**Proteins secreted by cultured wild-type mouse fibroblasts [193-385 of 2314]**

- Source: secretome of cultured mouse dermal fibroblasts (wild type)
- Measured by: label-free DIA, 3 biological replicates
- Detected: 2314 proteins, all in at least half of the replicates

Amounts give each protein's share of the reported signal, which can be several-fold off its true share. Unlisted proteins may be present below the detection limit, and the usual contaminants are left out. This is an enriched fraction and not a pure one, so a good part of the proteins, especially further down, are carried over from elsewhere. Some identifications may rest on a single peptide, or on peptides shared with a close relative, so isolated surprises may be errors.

- 1,5-anhydro-D-fructose reductase (Akr1e2) | 0.08%, known location: cytoplasm
- Proteasome subunit beta type-6 (Psmb6) | 0.08%, known location: cytoplasm and nucleus
- Fibulin-1 (Fbln1) | 0.079%, known location: secreted and extracellular space
- Peptidyl-prolyl cis-trans isomerase B (Ppib) | 0.079%, known location: endoplasmic reticulum and melanosome
- Proteasome subunit alpha type-7 (Psma7) | 0.079%, known location: cytoplasm and nucleus
- Myosin regulatory light chain 12B (Myl12b/Myl9) | 0.078%
- Elongation factor 1-beta (Eef1b) | 0.075%
- AHNAK nucleoprotein 2 (Ahnak2) | 0.075%
- Adipocyte enhancer-binding protein 1 (Aebp1) | 0.074%, known location: secreted and cytoplasm
- Peptidyl-prolyl cis-trans isomerase C (Ppic) | 0.074%, known location: cytoplasm
- Small ribosomal subunit protein RACK1 (Rack1) | 0.074%, known location: cell membrane and cytoplasm
- Ubiquitin-conjugating enzyme E2 D2 (Ube2d2/Ube2d3) | 0.073%
- Cysteine and glycine-rich protein 1 (Csrp1) | 0.073%, known location: nucleus
- Inactive tyrosine-protein kinase 7 (Ptk7) | 0.073%, known location: membrane and cell junction
- Destrin (Dstn) | 0.073%
- EGF-containing fibulin-like extracellular matrix protein 1 (Efemp1) | 0.073%, known location: secreted and extracellular space
- Peroxiredoxin-5, mitochondrial (Prdx5) | 0.073%, known location: mitochondrion and cytoplasm
- Thioredoxin domain-containing protein 17 (Txndc17) | 0.071%, known location: cytoplasm
- Endosialin (Cd248) | 0.071%, known location: membrane
- Lactoylglutathione lyase (Glo1) | 0.071%
- 14-3-3 protein eta (Ywhah) | 0.07%, known location: cytoplasm
- Fatty acid-binding protein 5 (Fabp5) | 0.07%, known location: cytoplasm and nucleus
- Proteasome subunit alpha type-2 (Psma2) | 0.07%, known location: cytoplasm and nucleus
- Collagen triple helix repeat-containing protein 1 (Cthrc1) | 0.07%, known location: secreted and extracellular space
- Cytosolic acyl coenzyme A thioester hydrolase (Acot7) | 0.07%, known location: cytoplasm and cytosol
- Pancreatic triacylglycerol lipase (Pnlip) | 0.07%, known location: secreted
- 14-3-3 protein theta (Ywhaq) | 0.069%, known location: cytoplasm
- Transketolase (Tkt) | 0.068%
- Glutathione S-transferase P 1 (Gstp1) | 0.068%, known location: cytoplasm and mitochondrion
- A disintegrin and metalloproteinase with thrombospondin motifs 1 (Adamts1) | 0.068%, known location: secreted and extracellular space
- Nuclear transport factor 2 (Nutf2) | 0.068%, known location: cytoplasm and cytosol
- CCN family member 1 (Ccn1) | 0.068%, known location: secreted
- Biliverdin reductase A (Blvra) | 0.066%, known location: cytoplasm and cytosol
- Insulin-like growth factor-binding protein 6 (Igfbp6) | 0.066%, known location: secreted
- Large ribosomal subunit protein uL11 (Rpl12) | 0.066%, known location: cytoplasm
- Proteasome subunit beta type-5 (Psmb5) | 0.066%, known location: cytoplasm and nucleus
- Cytochrome c, somatic (Cycs) | 0.065%, known location: mitochondrion
- Cytosol aminopeptidase (Lap3) | 0.065%, known location: cytoplasm
- Filamin-C (Flnc) | 0.065%, known location: cytoplasm and membrane
- Complement C1q tumor necrosis factor-related protein 3 (C1qtnf3) | 0.065%, known location: secreted
- Polyadenylate-binding protein 1-like (Pabpc1l/Pabpc1) | 0.065%, known location: cytoplasm
- Cathepsin Z (Ctsz) | 0.064%, known location: lysosome
- Cysteine-rich protein 1 (Crip1) | 0.064%
- Hepatoma-derived growth factor (Hdgf) | 0.064%, known location: nucleus and cytoplasm
- Maestro heat-like repeat family member 6 (Mroh6) | 0.064%
- CCN family member 2 (Ccn2) | 0.063%, known location: secreted and extracellular space
- Thrombospondin-3 (Thbs3) | 0.063%
- NAD(P)H-hydrate epimerase (Naxe) | 0.063%, known location: mitochondrion and secreted
- Dihydropyrimidinase-related protein 2 (Dpysl2) | 0.063%, known location: cytoplasm and cytosol
- Bone morphogenetic protein 1 (Bmp1) | 0.063%, known location: Golgi and secreted
- Actin-related protein 2 (Actr2) | 0.062%, known location: cytoplasm and cytoskeleton
- Platelet-activating factor acetylhydrolase IB subunit alpha2 (Pafah1b2) | 0.062%, known location: cytoplasm
- A disintegrin and metalloproteinase with thrombospondin motifs 5 (Adamts5) | 0.062%, known location: secreted and extracellular space
- Brain acid soluble protein 1 (Basp1) | 0.061%, known location: cell membrane and cell projection
- Ferritin light chain 1 (Ftl1) | 0.061%, known location: cytoplasm and cytoplasmic vesicle
- Actin-related protein 2/3 complex subunit 1B (Arpc1b) | 0.061%, known location: cytoplasm and cytoskeleton
- Chloride intracellular channel protein 1 (Clic1) | 0.061%, known location: nucleus and cytoplasm
- C-C motif chemokine 2 (Ccl2) | 0.061%, known location: secreted
- Thioredoxin-like protein 1 (Txnl1) | 0.06%, known location: cytoplasm and nucleus
- Ras suppressor protein 1 (Rsu1) | 0.06%
- Glutathione S-transferase A4 (Gsta4) | 0.06%, known location: cytoplasm
- Transmembrane channel-like protein 5 (Tmc5) | 0.059%, known location: membrane
- Ubiquitin-like modifier-activating enzyme 1 Y (Uba1y/Uba1) | 0.059%
- Tubulin-specific chaperone A (Tbca) | 0.059%, known location: cytoplasm and cytoskeleton
- S-formylglutathione hydrolase (Esd) | 0.059%, known location: cytoplasm and cytoplasmic vesicle
- N-acetylglucosamine-6-sulfatase (Gns) | 0.058%, known location: lysosome
- Zyxin (Zyx) | 0.058%, known location: cytoplasm and cytoskeleton
- Small ribosomal subunit protein uS2 (Rpsa) | 0.058%, known location: cell membrane and cytoplasm
- 5'-3' exonuclease PLD3 (Pld3) | 0.058%, known location: endoplasmic reticulum and lysosome
- Rho GDP-dissociation inhibitor 2 (Arhgdib) | 0.058%, known location: cytoplasm and cytosol
- Lysyl oxidase homolog 3 (Loxl3) | 0.058%, known location: secreted and extracellular space
- Glutaminyl-peptide cyclotransferase (Qpct) | 0.057%, known location: secreted
- Cystatin-B (Cstb) | 0.057%, known location: cytoplasm
- Adenylyl cyclase-associated protein 1 (Cap1/Cap2) | 0.057%, known location: cell membrane
- Phosphoserine aminotransferase (Psat1) | 0.057%
- F-actin-capping protein subunit alpha-1 (Capza1) | 0.056%, known location: cytoplasm and cytoskeleton
- Glutathione S-transferase Mu 4 (Gstm4/Gstm2) | 0.056%, known location: cytoplasm
- Microtubule-associated protein 4 (Map4) | 0.055%, known location: cytoplasm and cytoskeleton
- Serpin B6 (Serpinb6) | 0.055%, known location: cytoplasm
- Elongation factor 1-delta (Eef1d) | 0.055%, known location: nucleus
- Ras-related C3 botulinum toxin substrate 1 (Rac1/Rac3/Rac2) | 0.055%, known location: cell membrane and melanosome
- Ras-related protein Rab-15 (Rab15) | 0.054%, known location: cell membrane
- Cadherin-2 (Cdh2) | 0.054%, known location: cell membrane and sarcolemma
- Leucine-rich HEV glycoprotein (Lrg1) | 0.054%, detected in 2 of 3
- Beta-hexosaminidase subunit alpha (Hexa) | 0.054%, known location: lysosome
- Synaptic vesicle membrane protein VAT-1 homolog (Vat1) | 0.053%, known location: cytoplasm and mitochondrion
- Mesencephalic astrocyte-derived neurotrophic factor (Manf) | 0.053%, known location: secreted and endoplasmic reticulum
- Oligoribonuclease, mitochondrial (Rexo2) | 0.053%, known location: mitochondrion and cytoplasm
- Laminin subunit alpha-4 (Lama4) | 0.053%, known location: secreted and extracellular space
- NADP-dependent malic enzyme (Me1) | 0.053%, known location: cytoplasm
- Dickkopf-related protein 3 (Dkk3) | 0.053%, known location: secreted
- Thy-1 membrane glycoprotein (Thy1) | 0.053%, known location: cell membrane
- Isocitrate dehydrogenase [NADP] cytoplasmic (Idh1) | 0.052%, known location: cytoplasm and cytosol
- Proteasome subunit alpha type-5 (Psma5) | 0.052%, known location: cytoplasm and nucleus
- Spectrin alpha chain, non-erythrocytic 1 (Sptan1) | 0.052%, known location: cytoplasm and cytoskeleton
- Talin-1 (Tln1) | 0.051%, known location: cell projection and ruffle membrane
- Ubiquitin-conjugating enzyme E2 N (Ube2n) | 0.051%, known location: nucleus and cytoplasm
- ATP-binding cassette sub-family B member 6 (Abcb6) | 0.051%, detected in 2 of 3, known location: cell membrane and mitochondrion
- Protein shisa-5 (Shisa5) | 0.051%, known location: endoplasmic reticulum and nucleus
- N(4)-(beta-N-acetylglucosaminyl)-L-asparaginase (Aga) | 0.051%, known location: lysosome
- Spermidine synthase (Srm) | 0.05%
- Thioredoxin domain-containing protein 12 (Txndc12) | 0.05%, known location: endoplasmic reticulum
- Heterogeneous nuclear ribonucleoprotein A1 (Hnrnpa1) | 0.05%, known location: nucleus and cytoplasm
- Acyl-CoA-binding protein (Dbi) | 0.05%, known location: endoplasmic reticulum and Golgi
- Dipeptidyl peptidase 3 (Dpp3) | 0.05%, known location: cytoplasm and cytosol
- Cadherin-11 (Cdh11) | 0.049%, known location: cell membrane
- Septin-8 (Septin8/Septin11) | 0.049%, known location: cytoplasm and cytoskeleton
- Vacuolar protein sorting-associated protein 29 (Vps29) | 0.049%, known location: cytoplasm and membrane
- Macrophage-capping protein (Capg) | 0.049%, known location: nucleus and cytoplasm
- Apoptosis regulator BAX (Bax) | 0.049%, known location: mitochondrion and cytoplasm
- Asparagine synthetase [glutamine-hydrolyzing] (Asns) | 0.049%
- Lysosome-associated membrane glycoprotein 1 (Lamp1) | 0.049%, known location: lysosome and endosome membrane
- F-actin-capping protein subunit beta (Capzb) | 0.049%, known location: cytoplasm and cytoskeleton
- Ras-related protein Rab-1B (Rab1b/Rab1a) | 0.049%, known location: cytoplasm and membrane
- Asparagine--tRNA ligase, cytoplasmic (Nars1) | 0.048%, known location: cytoplasm
- UV excision repair protein RAD23 homolog B (Rad23b/Rad23a) | 0.048%, known location: nucleus and cytoplasm
- Proteasome subunit alpha type-3 (Psma3) | 0.048%, known location: cytoplasm and nucleus
- Fibromodulin (Fmod) | 0.048%, known location: secreted and extracellular space
- Spectrin beta chain, erythrocytic (Sptb/Sptbn1) | 0.047%, known location: cytoplasm and cytoskeleton
- Protein CutA (Cuta) | 0.047%
- Proteasome subunit alpha type-4 (Psma4) | 0.046%, known location: cytoplasm and nucleus
- Low molecular weight phosphotyrosine protein phosphatase (Acp1) | 0.046%, known location: cytoplasm
- Lipoma-preferred partner homolog (Lpp) | 0.046%, known location: nucleus and cytoplasm
- Adenylosuccinate synthetase isozyme 2 (Adss2) | 0.046%, known location: cytoplasm and mitochondrion
- Proteasome subunit beta type-7 (Psmb7) | 0.045%, known location: cytoplasm and nucleus
- Ras GTPase-activating protein-binding protein 1 (G3bp1) | 0.045%, known location: cytoplasm and cytosol
- Adenylate kinase isoenzyme 1 (Ak1) | 0.045%, known location: cytoplasm
- Calpain-2 catalytic subunit (Capn2) | 0.044%, known location: cytoplasm and cell membrane
- Bifunctional purine biosynthesis protein ATIC (Atic) | 0.044%, known location: cytoplasm and cytosol
- Hypoxanthine-guanine phosphoribosyltransferase (Hprt1) | 0.044%, known location: cytoplasm
- Eukaryotic translation initiation factor 2 subunit 2 (Eif2s2) | 0.044%, known location: cytoplasm and cytosol
- Chloride intracellular channel protein 4 (Clic4) | 0.044%, known location: cytoplasm and cytoskeleton
- Transmembrane glycoprotein NMB (Gpnmb) | 0.044%, known location: cell membrane and melanosome membrane
- Eukaryotic peptide chain release factor subunit 1 (Etf1) | 0.044%, known location: cytoplasm
- Phosphoserine phosphatase (Psph) | 0.044%, known location: cytoplasm and cytosol
- Ubiquitin-conjugating enzyme E2 variant 2 (Ube2v2/Ube2v1) | 0.044%
- Multifunctional procollagen lysine hydroxylase and glycosyltransferase LH3 (Plod3) | 0.043%, known location: rough endoplasmic reticulum and endoplasmic reticulum
- Myosin light chain 3 (Myl3/Myl1) | 0.043%
- Peptidyl-prolyl cis-trans isomerase FKBP2 (Fkbp2) | 0.043%, known location: endoplasmic reticulum
- Glycine--tRNA ligase (Gars1) | 0.043%, known location: cytoplasm and mitochondrion
- Lysyl oxidase homolog 2 (Loxl2) | 0.043%, known location: secreted and extracellular space
- Glutaredoxin-3 (Glrx3) | 0.043%, known location: cytoplasm and cytosol
- Poly(rC)-binding protein 2 (Pcbp2) | 0.043%, known location: nucleus and cytoplasm
- Parathymosin (Ptms) | 0.043%
- ATP-citrate synthase (Acly) | 0.043%, known location: cytoplasm and cytosol
- Proteasome subunit beta type-2 (Psmb2) | 0.043%, known location: cytoplasm and nucleus
- Mitogen-activated protein kinase 1 (Mapk1) | 0.043%, known location: cytoplasm and cytoskeleton
- Stathmin (Stmn1) | 0.043%, known location: cytoplasm and cytoskeleton
- Spliceosome RNA helicase Ddx39b (Ddx39b) | 0.043%, known location: nucleus and cytoplasm
- Clathrin light chain A (Clta) | 0.043%, known location: cytoplasmic vesicle membrane and membrane
- T-complex protein 1 subunit delta (Cct4) | 0.042%, known location: cytoplasm and melanosome
- T-complex protein 1 subunit gamma (Cct3) | 0.042%, known location: cytoplasm
- DNA damage-binding protein 1 (Ddb1) | 0.042%, known location: cytoplasm and nucleus
- Glutathione synthetase (Gss) | 0.042%
- Elongin-B (Elob) | 0.042%, known location: nucleus
- Phosphoglucomutase-1 (Pgm1) | 0.042%, known location: cytoplasm
- Copper transport protein ATOX1 (Atox1) | 0.041%
- Histidine--tRNA ligase, mitochondrial (Hars2/Hars1) | 0.041%, known location: mitochondrion
- Lysosomal alpha-glucosidase (Gaa) | 0.041%, known location: lysosome
- Protein CDV3 (Cdv3) | 0.041%, known location: cytoplasm
- Heterogeneous nuclear ribonucleoproteins A2/B1 (Hnrnpa2b1) | 0.041%, known location: nucleus and nucleoplasm
- Ras-related protein Rab-11A (Rab11a/Rab11b) | 0.04%, known location: cell membrane and endosome membrane
- Glycerol-3-phosphate phosphatase (Pgp) | 0.04%
- UDP-N-acetylhexosamine pyrophosphorylase-like protein 1 (Uap1l1) | 0.04%
- Slit homolog 3 protein (Slit3) | 0.04%, known location: secreted
- Protein transport protein Sec23A (Sec23a) | 0.04%, known location: cytoplasmic vesicle and copii-coated vesicle membrane
- Acylamino-acid-releasing enzyme (Apeh) | 0.04%, known location: cytoplasm
- Polypyrimidine tract-binding protein 1 (Ptbp1/Ptbp3) | 0.04%, known location: nucleus
- Ornithine aminotransferase, mitochondrial (Oat) | 0.039%, known location: mitochondrion
- C-type mannose receptor 2 (Mrc2) | 0.039%, known location: membrane
- Vitamin K-dependent protein S (Pros1) | 0.039%, known location: secreted
- Cysteine and histidine-rich protein 1 (Cyhr1) | 0.039%
- Coiled-coil domain-containing protein 80 (Ccdc80) | 0.039%, known location: secreted and extracellular space
- Acid ceramidase (Asah1) | 0.039%, known location: lysosome and secreted
- Latent-transforming growth factor beta-binding protein 2 (Ltbp2) | 0.039%, known location: secreted and extracellular space
- Tissue factor pathway inhibitor (Tfpi) | 0.039%, known location: secreted
- Dihydropyrimidinase-related protein 3 (Dpysl3) | 0.039%, known location: cytoplasm and cell projection
- Ubiquitin-fold modifier 1 (Ufm1) | 0.039%, known location: nucleus and cytoplasm
- Prostaglandin reductase 1 (Ptgr1) | 0.039%, known location: cytoplasm
- Proteasome subunit alpha type-6 (Psma6) | 0.038%, known location: cytoplasm and nucleus
- Pentraxin-related protein PTX3 (Ptx3) | 0.038%, known location: secreted
- Endoplasmic reticulum resident protein 29 (Erp29) | 0.038%, known location: endoplasmic reticulum and melanosome
- Dystroglycan 1 (Dag1) | 0.038%, known location: secreted and extracellular space
- PDZ and LIM domain protein 7 (Pdlim7) | 0.038%, known location: cytoplasm and cytoskeleton
- Beta-galactosidase (Glb1) | 0.038%, known location: lysosome
- Src substrate cortactin (Cttn) | 0.038%, known location: cytoplasm and cytoskeleton
- Coactosin-like protein (Cotl1) | 0.038%, known location: cytoplasm and cytoskeleton
- Creatine kinase B-type (Ckb) | 0.038%, known location: cytoplasm and cytosol
- Prolyl 4-hydroxylase subunit alpha-1 (P4ha1) | 0.038%, known location: endoplasmic reticulum
- Myeloid-derived growth factor (Mydgf) | 0.038%, known location: secreted and endoplasmic reticulum
- Small ubiquitin-related modifier 2 (Sumo2/Sumo3) | 0.037%, known location: nucleus and pml body
- Beta-hexosaminidase subunit beta (Hexb) | 0.037%, known location: lysosome and cytoplasmic vesicle
- Inositol monophosphatase 1 (Impa1) | 0.037%, known location: cytoplasm